Title: Arginine biosynthesis bifunctional protein ArgJ, chloroplastic (CHLRE_16g694850v5), Chlamydomonas reinhardtii

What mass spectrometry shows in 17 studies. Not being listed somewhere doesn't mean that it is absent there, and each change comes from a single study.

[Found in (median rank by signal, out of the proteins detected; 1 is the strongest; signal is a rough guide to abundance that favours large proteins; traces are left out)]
* cultured cells [#670 of 2700 (16 studies, middle half 570 to 800)]

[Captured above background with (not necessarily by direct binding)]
* anti-HA pull-downs of plastid ribosomes (uL5c-HA) from Chlamydomonas reinhardtii CC-1690 cells vs anti-HA pull-downs from Chlamydomonas reinhardtii CC-1690 cells without HA-tagged protein | uL5c-HA pull-down vs untagged control, both at 25 °C | quantified only in L5-HA 25C (n=3)
* anti-HA pull-downs of plastid ribosomes (uL5c-HA) from Chlamydomonas reinhardtii CC-1690 cells vs anti-HA pull-downs from Chlamydomonas reinhardtii CC-1690 cells without HA-tagged protein | uL5c-HA pull-down vs untagged control, both after 15 min at 40 °C | quantified only in L5-HA 15 min heat (n=3)